**Cd79b – B-cell antigen receptor complex-associated protein beta chain, Mus musculus**

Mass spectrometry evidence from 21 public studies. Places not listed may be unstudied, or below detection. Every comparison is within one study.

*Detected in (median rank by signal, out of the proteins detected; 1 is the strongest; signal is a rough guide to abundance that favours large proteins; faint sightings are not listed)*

marginal zone B cells: #530 of 4900 (1 study)
splenic marginal zone B cells: #530 of 4900 (1 study)
B cells: #630 of 4700 (2 studies, 620 to 640)
spleen B cells: #1500 of 5900 (2 studies, 1200 to 1800)
activated B cells: #2100 of 7800 (2 studies, 1100 to 3000)
splenic red pulp macrophages: #2400 of 6400 (1 study)
spleen: #2500 of 6800 (10 studies, middle half 1600 to 3400)
peritoneal exudate cells: #2500 of 4700 (1 study)
femur: #3900 of 6200 (1 study)
pelvis: #4100 of 6100 (1 study)
CD4+ T cells: #4600 of 7200 (2 studies, 4500 to 4800)
forearm bone: #4500 of 6400 (1 study)

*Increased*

rapamycin vs no rapamycin, both with anti-IgM + anti-CD40 + IL-4, in primary B cells from mouse lymph nodes, activated in culture: 2.3x (n=3)
TLR9 ligand added vs none, in wild-type B cells stimulated with anti-IgM and anti-CD40, in splenic CD23+ B cells from mice, purified and stimulated in vitro: 1.5x (n=4)
TLR9 ligand added vs none, in Rock1 knockout B cells stimulated with anti-IgM and anti-CD40, in splenic CD23+ B cells from mice, purified and stimulated in vitro: 1.6x (n=4)
4 weeks vs 1 week of age, in spleen of C57BL/6J mice: 5.1x (n=10)

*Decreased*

anti-IgM (40 h) vs naive, in B cells purified from lymph nodes of adult C57BL/6 mice: 5.6x (n=3)
anti-IgM + anti-CD40 (40 h) vs naive, in B cells purified from lymph nodes of adult C57BL/6 mice: 11x (n=3)
anti-IgM + anti-CD40 + IL-4 (40 h) vs naive, in B cells purified from lymph nodes of adult C57BL/6 mice: 6.1x (n=3)
anti-IgM + IL-4 (40 h) vs naive, in B cells purified from lymph nodes of adult C57BL/6 mice: 5.3x (n=3)
leukemia with heterozygous mutant IL7R vs control pro/pre-B cells, in sorted CD45-intermediate B220-intermediate IgM-negative pro- and pre-B cell precursors from bone marrow of mice: 1.5x (n=3)

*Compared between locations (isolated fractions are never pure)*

sorted mast cells vs total peritoneal exudate cells, in Mus musculus: 2.2x lower (n=6)
thymus vs spleen, in Mus musculus: quantified only in spleen (n=3)